# Phosphate-binding protein (pstS) in Streptococcus pyogenes

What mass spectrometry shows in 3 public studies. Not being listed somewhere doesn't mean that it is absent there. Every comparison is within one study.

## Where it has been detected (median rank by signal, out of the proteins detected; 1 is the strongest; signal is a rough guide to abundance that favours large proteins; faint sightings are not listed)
cultured cells: rank 400 of 1200 (2 studies, 220 to 580)

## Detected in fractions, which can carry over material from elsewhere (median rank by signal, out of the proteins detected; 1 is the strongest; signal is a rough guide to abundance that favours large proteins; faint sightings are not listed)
cultured cells, extracellular vesicles: rank 190 of 650 (1 study)

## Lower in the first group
Streptococcus pyogenes MGAS10870 (emm3) cultures grown in THY broth to exponential phase | clpX deletion vs wild type | 1.8x (n=3)